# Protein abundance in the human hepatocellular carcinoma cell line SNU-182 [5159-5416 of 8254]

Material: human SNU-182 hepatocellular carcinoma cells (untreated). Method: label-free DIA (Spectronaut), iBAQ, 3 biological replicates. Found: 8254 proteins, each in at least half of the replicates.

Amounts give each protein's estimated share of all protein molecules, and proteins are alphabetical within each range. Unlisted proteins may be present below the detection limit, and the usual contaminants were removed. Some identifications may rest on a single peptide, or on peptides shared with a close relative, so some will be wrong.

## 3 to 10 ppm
ABHD4 ((Lyso)-N-acylphosphatidylethanolamine lipase) [Q8TB40]; ABR (Active breakpoint cluster region-related protein) [Q12979]; ACP6 (Lysophosphatidic acid phosphatase type 6) [Q9NPH0]; ACTMAP (Actin maturation protease) [Q5BKX5]; ACTR6 (Actin-related protein 6) [Q9GZN1]; AKR7A3 (Aldo-keto reductase family 7 member A3) [O95154]; ALG9 (Alpha-1,2-mannosyltransferase ALG9) [Q9H6U8]; ANAPC16 (Anaphase-promoting complex subunit 16) [Q96DE5]; AP3M2 (AP-3 complex subunit mu-2) [P53677]; APH1A (Gamma-secretase subunit APH-1A) [Q96BI3]; APOL2 (Apolipoprotein L2) [Q9BQE5]; ASF1A (Histone chaperone ASF1A) [Q9Y294]; ATG13 (Autophagy-related protein 13) [O75143]; B3GALT6 (Beta-1,3-galactosyltransferase 6) [Q96L58]; BCKDHB (2-oxoisovalerate dehydrogenase subunit beta, mitochondrial) [P21953]; BCLAF3 (BCLAF1 and THRAP3 family member 3) [A2AJT9]; BLM (RecQ-like DNA helicase BLM) [P54132]; BRD7 (Bromodomain-containing protein 7) [Q9NPI1]; BRD9 (Bromodomain-containing protein 9) [Q9H8M2].
C19orf12 (Protein C19orf12) [Q9NSK7]; C1GALT1 (Glycoprotein-N-acetylgalactosamine 3-beta-galactosyltransferase 1) [Q9NS00]; C6orf120 (UPF0669 protein C6orf120) [Q7Z4R8]; C7orf25 (UPF0415 protein C7orf25) [Q9BPX7]; CDC20 (Cell division cycle protein 20 homolog) [Q12834]; CDK17 (Cyclin-dependent kinase 17) [Q00537]; CEP170B (Centrosomal protein of 170 kDa protein B) [Q9Y4F5]; CEP55 (Centrosomal protein of 55 kDa) [Q53EZ4]; CEP97 (Centrosomal protein of 97 kDa) [Q8IW35]; CETN3 (Centrin-3) [O15182]; CFAP298 (Cilia- and flagella-associated protein 298) [P57076]; CHAF1B (Chromatin assembly factor 1 subunit B) [Q13112]; CHD1 (Chromodomain-helicase-DNA-binding protein 1) [O14646]; CLN5 (Bis(monoacylglycero)phosphate synthase CLN5) [O75503]; CLN6 (Ceroid-lipofuscinosis neuronal protein 6) [Q9NWW5]; CLYBL (Citramalyl-CoA lyase, mitochondrial) [Q8N0X4]; CNOT10 (CCR4-NOT transcription complex subunit 10) [Q9H9A5]; CNOT11 (CCR4-NOT transcription complex subunit 11) [Q9UKZ1]; CNOT7 (CCR4-NOT transcription complex subunit 7) [Q9UIV1].
COL8A1 (Collagen alpha-1(VIII) chain) [P27658]; COLEC12 (Collectin-12) [Q5KU26]; CPNE2 (Copine-2) [Q96FN4]; CRELD2 (Protein disulfide isomerase CRELD2) [Q6UXH1]; CTHRC1 (Collagen triple helix repeat-containing protein 1) [Q96CG8]; CWC25 (Pre-mRNA-splicing factor CWC25 homolog) [Q9NXE8]; DCAF11 (DDB1- and CUL4-associated factor 11) [Q8TEB1]; DDHD2 (Triacylglycerol hydrolase DDHD2) [O94830]; DDX55 (ATP-dependent RNA helicase DDX55) [Q8NHQ9]; DENND2B (DENN domain-containing protein 2B) [P78524]; DHTKD1 (2-oxoadipate dehydrogenase complex component E1) [Q96HY7]; DNAJB14 (DnaJ homolog subfamily B member 14) [Q8TBM8]; DPH2 (2-(3-amino-3-carboxypropyl)histidine synthase subunit 2) [Q9BQC3]; DTD2 (D-aminoacyl-tRNA deacylase 2) [Q96FN9]; DUS1L (tRNA-dihydrouridine(16/17) synthase [NAD(P)(+)]-like) [Q6P1R4]; EBAG9 (Receptor-binding cancer antigen expressed on SiSo cells) [O00559]; EIF2AK4 (eIF-2-alpha kinase GCN2) [Q9P2K8]; ELOVL7 (Very long chain fatty acid elongase 7) [A1L3X0]; ENOSF1 (Mitochondrial enolase superfamily member 1) [Q7L5Y1].
ERBB2 (Receptor tyrosine-protein kinase erbB-2) [P04626]; ESS2 (Splicing factor ESS-2 homolog) [Q96DF8]; EXT2 (Exostosin-2) [Q93063]; FAM168A (Protein FAM168A) [Q92567]; FARP2 (FERM, ARHGEF and pleckstrin domain-containing protein 2) [O94887]; FBN1 (Fibrillin-1) [P35555]; FBXO30 (F-box only protein 30) [Q8TB52]; FBXW11 (F-box/WD repeat-containing protein 11) [Q9UKB1]; FDX2 (Ferredoxin-2, mitochondrial) [Q6P4F2]; FER (Tyrosine-protein kinase Fer) [P16591]; FIBP (Acidic fibroblast growth factor intracellular-binding protein) [O43427]; FNBP4 (Formin-binding protein 4) [Q8N3X1]; FOCAD (Focadhesin) [Q5VW36]; FST (Follistatin) [P19883]; FTCD (Formimidoyltransferase-cyclodeaminase) [O95954]; FYCO1 (FYVE and coiled-coil domain-containing protein 1) [Q9BQS8]; GCC1 (GRIP and coiled-coil domain-containing protein 1) [Q96CN9]; GDE1 (Glycerophosphodiester phosphodiesterase 1) [Q9NZC3]; GFRA1 (GDNF family receptor alpha-1) [P56159].
GLIPR1 (Glioma pathogenesis-related protein 1) [P48060]; GPATCH4 (G patch domain-containing protein 4) [Q5T3I0]; GPRC5A (Retinoic acid-induced protein 3) [Q8NFJ5]; GRB10 (Growth factor receptor-bound protein 10) [Q13322]; GTPBP3 (5-taurinomethyluridine-[tRNA] synthase subunit GTPB3, mitochondrial) [Q969Y2]; GTSE1 (G2 and S phase-expressed protein 1) [Q9NYZ3]; HAUS2 (HAUS augmin-like complex subunit 2) [Q9NVX0]; HECTD3 (E3 ubiquitin-protein ligase HECTD3) [Q5T447]; HMCES (Abasic site processing protein HMCES) [Q96FZ2]; HMMR (Hyaluronan mediated motility receptor) [O75330]; HMOX1 (Heme oxygenase 1) [P09601]; HNRNPCL1 (Heterogeneous nuclear ribonucleoprotein C-like 1) [O60812]; HSCB (Iron-sulfur cluster co-chaperone protein HscB) [Q8IWL3]; HTRA3 (Serine protease HTRA3) [P83110]; HTT (Huntingtin) [P42858]; IL11 (Interleukin-11) [P20809]; INPP4A (Inositol polyphosphate-4-phosphatase type I A) [Q96PE3]; INTS5 (Integrator complex subunit 5) [Q6P9B9]; ITSN1 (Intersectin-1) [Q15811].
JAK1 (Tyrosine-protein kinase JAK1) [P23458]; KANK1 (KN motif and ankyrin repeat domain-containing protein 1) [Q14678]; KAT7 (Histone acetyltransferase KAT7) [O95251]; KDELR3 (ER lumen protein-retaining receptor 3) [O43731]; KHNYN (Protein KHNYN) [O15037]; KIF23 (Kinesin-like protein KIF23) [Q02241]; KIN (DNA/RNA-binding protein KIN17) [O60870]; L1CAM (Neural cell adhesion molecule L1) [P32004]; LAMB2 (Laminin subunit beta-2) [P55268]; LIPT2 (Octanoyl-[acyl-carrier-protein]:protein N-octanoyltransferase LIPT2, mitochondrial) [A6NK58]; LRRC41 (Leucine-rich repeat-containing protein 41) [Q15345]; LTN1 (E3 ubiquitin-protein ligase listerin) [O94822]; MAK16 (Protein MAK16 homolog) [Q9BXY0]; MALSU1 (Mitochondrial assembly of ribosomal large subunit protein 1) [Q96EH3]; MAPK1IP1L (MAPK-interacting and spindle-stabilizing protein-like) [Q8NDC0]; MAPKAP1 (Target of rapamycin complex 2 subunit MAPKAP1) [Q9BPZ7]; MARK3 (MAP/microtubule affinity-regulating kinase 3) [P27448]; MATN3 (Matrilin-3) [O15232]; MEA1 (Male-enhanced antigen 1) [Q16626].
MED1 (Mediator of RNA polymerase II transcription subunit 1) [Q15648]; MED10 (Mediator of RNA polymerase II transcription subunit 10) [Q9BTT4]; MED16 (Mediator of RNA polymerase II transcription subunit 16) [Q9Y2X0]; MED8 (Mediator of RNA polymerase II transcription subunit 8) [Q96G25]; METTL15 (12S rRNA N(4)-cytidine methyltransferase METTL15) [A6NJ78]; METTL9 (Protein-L-histidine N-pros-methyltransferase) [Q9H1A3]; MGLL (Monoglyceride lipase) [Q99685]; MICU1 (Calcium uptake protein 1, mitochondrial) [Q9BPX6]; MRPL42 (Large ribosomal subunit protein mL42) [Q9Y6G3]; MSTO1 (Protein misato homolog 1) [Q9BUK6]; MT2A (Metallothionein-2) [P02795]; MTFP1 (Mitochondrial fission process protein 1) [Q9UDX5]; MTMR10 (Myotubularin-related protein 10) [Q9NXD2]; MUL1 (Mitochondrial ubiquitin ligase activator of NFKB 1) [Q969V5]; NAB2 (NGFI-A-binding protein 2) [Q15742]; NABP1 (SOSS complex subunit B2) [Q96AH0]; NCALD (Neurocalcin-delta) [P61601]; NCKIPSD (NCK-interacting protein with SH3 domain) [Q9NZQ3]; NDNF (Protein NDNF) [Q8TB73].
NDST1 (Bifunctional heparan sulfate N-deacetylase/N-sulfotransferase 1) [P52848]; NEMP1 (Nuclear envelope integral membrane protein 1) [O14524]; NFKB1 (Nuclear factor NF-kappa-B p105 subunit) [P19838]; NOL3 (Nucleolar protein 3) [O60936]; NOPCHAP1 (NOP protein chaperone 1) [Q8N5I9]; NT5C3B (7-methylguanosine phosphate-specific 5'-nucleotidase) [Q969T7]; NUDT14 (Uridine diphosphate glucose pyrophosphatase NUDT14) [O95848]; PAIP2 (Polyadenylate-binding protein-interacting protein 2) [Q9BPZ3]; PCBD2 (Pterin-4-alpha-carbinolamine dehydratase 2) [Q9H0N5]; PCDH7 (Protocadherin-7) [O60245]; PFKFB3 (6-phosphofructo-2-kinase/fructose-2,6-bisphosphatase 3) [Q16875]; PHF8 (Histone lysine demethylase PHF8) [Q9UPP1]; PHIP (PH-interacting protein) [Q8WWQ0]; PHKB (Phosphorylase b kinase regulatory subunit beta) [Q93100]; PHYKPL (5-phosphohydroxy-L-lysine phospho-lyase) [Q8IUZ5]; PIP4K2B (Phosphatidylinositol 5-phosphate 4-kinase type-2 beta) [P78356]; PJA2 (E3 ubiquitin-protein ligase Praja-2) [O43164]; PLEKHA6 (Pleckstrin homology domain-containing family A member 6) [Q9Y2H5]; PLK1 (Serine/threonine-protein kinase PLK1) [P53350].
PLS1 (Plastin-1) [Q14651]; POLR3A (DNA-directed RNA polymerase III subunit RPC1) [O14802]; POLR3D (DNA-directed RNA polymerase III subunit RPC4) [P05423]; PPP1R3D (Protein phosphatase 1 regulatory subunit 3D) [O95685]; PPP2R5B (Serine/threonine-protein phosphatase 2A 56 kDa regulatory subunit beta isoform) [Q15173]; PRKRIP1 (PRKR-interacting protein 1) [Q9H875]; PRMT7 (Protein arginine N-methyltransferase 7) [Q9NVM4]; PROM1 (Prominin-1) [O43490]; PSEN1 (Presenilin-1) [P49768]; PTP4A2 (Protein tyrosine phosphatase type IVA 2) [Q12974]; PTPN14 (Tyrosine-protein phosphatase non-receptor type 14) [Q15678]; PTX3 (Pentraxin-related protein PTX3) [P26022]; PUM2 (Pumilio homolog 2) [Q8TB72]; PYROXD2 (Pyridine nucleotide-disulfide oxidoreductase domain-containing protein 2) [Q8N2H3]; RALGPS2 (Ras-specific guanine nucleotide-releasing factor RalGPS2) [Q86X27]; RANBP10 (Ran-binding protein 10) [Q6VN20]; RARS2 (Probable arginine--tRNA ligase, mitochondrial) [Q5T160]; RB1 (Retinoblastoma-associated protein) [P06400]; RFX1 (MHC class II regulatory factor RFX1) [P22670].
RHBDD2 (Rhomboid domain-containing protein 2) [Q6NTF9]; RIC8B (Chaperone Ric-8B) [Q9NVN3]; RIOK1 (Serine/threonine-protein kinase RIO1) [Q9BRS2]; RIPK4 (Receptor-interacting serine/threonine-protein kinase 4) [P57078]; RMDN2 (Regulator of microtubule dynamics protein 2) [Q96LZ7]; RNF7 (RING-box protein 2) [Q9UBF6]; RPP14 (Ribonuclease P protein subunit p14) [O95059]; RPP40 (Ribonuclease P protein subunit p40) [O75818]; RTL8A (Retrotransposon Gag-like protein 8A) [Q9BWD3]; RUFY2 (RUN and FYVE domain-containing protein 2) [Q8WXA3]; SAAL1 (Protein SAAL1) [Q96ER3]; SAMD1 (Sterile alpha motif domain-containing protein 1) [Q6SPF0]; SAP30L (Histone deacetylase complex subunit SAP30L) [Q9HAJ7]; SBSPON (Somatomedin-B and thrombospondin type-1 domain-containing protein) [Q8IVN8]; SCOC (Short coiled-coil protein) [Q9UIL1]; SDHD (Succinate dehydrogenase [ubiquinone] cytochrome b small subunit, mitochondrial) [O14521]; SEC16B (Protein transport protein Sec16B) [Q96JE7]; SELENOT (Thioredoxin reductase-like selenoprotein T) [P62341]; SFXN5 (Sideroflexin-5) [Q8TD22].
SHB (SH2 domain-containing adapter protein B) [Q15464]; SHPK (Sedoheptulokinase) [Q9UHJ6]; SIPA1 (Signal-induced proliferation-associated protein 1) [Q96FS4]; SIRPA (Tyrosine-protein phosphatase non-receptor type substrate 1) [P78324]; SIRT3 (NAD-dependent protein deacetylase sirtuin-3, mitochondrial) [Q9NTG7]; SLC12A9 (Solute carrier family 12 member 9) [Q9BXP2]; SLC25A19 (Mitochondrial thiamine pyrophosphate carrier) [Q9HC21]; SLC7A6 (Y+L amino acid transporter 2) [Q92536]; SLMAP (Sarcolemmal membrane-associated protein) [Q14BN4]; SMARCAL1 (SWI/SNF-related matrix-associated actin-dependent regulator of chromatin subfamily A-like protein 1) [Q9NZC9]; SMTN (Smoothelin) [P53814]; SNUPN (Snurportin-1) [O95149]; SP3 (Transcription factor Sp3) [Q02447]; SPG7 (Mitochondrial inner membrane m-AAA protease component paraplegin) [Q9UQ90]; SPPL2A (Signal peptide peptidase-like 2A) [Q8TCT8]; SRSF12 (Serine/arginine-rich splicing factor 12) [Q8WXF0]; STXBP4 (Syntaxin-binding protein 4) [Q6ZWJ1]; SUOX (Sulfite oxidase, mitochondrial) [P51687]; SYS1 (Protein SYS1 homolog) [Q8N2H4].
TAOK2 (Serine/threonine-protein kinase TAO2) [Q9UL54]; TASOR (Protein TASOR) [Q9UK61]; TBC1D2B (TBC1 domain family member 2B) [Q9UPU7]; TERF2 (Telomeric repeat-binding factor 2) [Q15554]; TGS1 (Trimethylguanosine synthase) [Q96RS0]; THAP11 (THAP domain-containing protein 11) [Q96EK4]; TIMM8A (Mitochondrial import inner membrane translocase subunit Tim8 A) [O60220]; TIMP3 (Metalloproteinase inhibitor 3) [P35625]; TMEM179B (Transmembrane protein 179B) [Q7Z7N9]; TMEM181 (Transmembrane protein 181) [Q9P2C4]; TMEM87A (Transmembrane protein 87A) [Q8NBN3]; TOX3 (TOX high mobility group box family member 3) [O15405]; TP53 (Cellular tumor antigen p53) [P04637]; TRAF2 (TNF receptor-associated factor 2) [Q12933]; TRAF6 (TNF receptor-associated factor 6) [Q9Y4K3]; TRAFD1 (TRAF-type zinc finger domain-containing protein 1) [O14545]; TRAPPC11 (Trafficking protein particle complex subunit 11) [Q7Z392]; TRIM24 (Transcription intermediary factor 1-alpha) [O15164]; TRMT61B (tRNA (adenine(58)-N(1))-methyltransferase, mitochondrial) [Q9BVS5].
TSC2 (Tuberin) [P49815]; TSPO (Translocator protein) [P30536]; TSR3 (18S rRNA aminocarboxypropyltransferase) [Q9UJK0]; TTC9 (Tetratricopeptide repeat protein 9A) [Q92623]; TTI2 (TELO2-interacting protein 2) [Q6NXR4]; TTK (Dual specificity protein kinase TTK) [P33981]; TTL (Tubulin--tyrosine ligase) [Q8NG68]; TYW3 (tRNA wybutosine-synthesizing protein 3 homolog) [Q6IPR3]; UAP1L1 (UDP-N-acetylhexosamine pyrophosphorylase-like protein 1) [Q3KQV9]; UBP1 (Upstream-binding protein 1) [Q9NZI7]; ULK3 (Serine/threonine-protein kinase ULK3) [Q6PHR2]; USP25 (Ubiquitin carboxyl-terminal hydrolase 25) [Q9UHP3]; USP36 (Ubiquitin carboxyl-terminal hydrolase 36) [Q9P275]; VARS2 (Valine--tRNA ligase, mitochondrial) [Q5ST30]; VGLL4 (Transcription cofactor vestigial-like protein 4) [Q14135]; VHL (von Hippel-Lindau disease tumor suppressor) [P40337]; VPS37B (Vacuolar protein sorting-associated protein 37B) [Q9H9H4]; VPS50 (Syndetin) [Q96JG6]; WBP4 (WW domain-binding protein 4) [O75554].
WIPI1 (WD repeat domain phosphoinositide-interacting protein 1) [Q5MNZ9]; YJU2 (Splicing factor YJU2) [Q9BW85]; ZC3H13 (Zinc finger CCCH domain-containing protein 13) [Q5T200]; ZC3H7A (Zinc finger CCCH domain-containing protein 7A) [Q8IWR0]; ZCCHC10 (Zinc finger CCHC domain-containing protein 10) [Q8TBK6]; ZCCHC9 (Zinc finger CCHC domain-containing protein 9) [Q8N567]; ZFAND5 (AN1-type zinc finger protein 5) [O76080]; ZMIZ2 (Zinc finger MIZ domain-containing protein 2) [Q8NF64]; ZMYM2 (Zinc finger MYM-type protein 2) [Q9UBW7]; ZNF629 (Zinc finger protein 629) [Q9UEG4]; ZYG11B (Protein zyg-11 homolog B) [Q9C0D3].